**A0A287QUI2, KH type-2 domain-containing protein in Hordeum vulgare**

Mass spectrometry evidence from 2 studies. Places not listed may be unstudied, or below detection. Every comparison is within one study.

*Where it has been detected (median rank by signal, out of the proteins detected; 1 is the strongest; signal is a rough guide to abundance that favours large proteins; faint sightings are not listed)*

• root	rank 52 of 1900 (1 study)
• shoot	rank 60 of 1800 (1 study)
• root tip	rank 350 of 3900 (1 study)

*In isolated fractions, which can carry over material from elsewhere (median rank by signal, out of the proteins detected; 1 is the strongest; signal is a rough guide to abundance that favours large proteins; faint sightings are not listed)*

• root tip, chromosome-depleted fraction	rank 67 of 4200 (1 study)
• root tip, chromosomes	rank 210 of 3400 (1 study)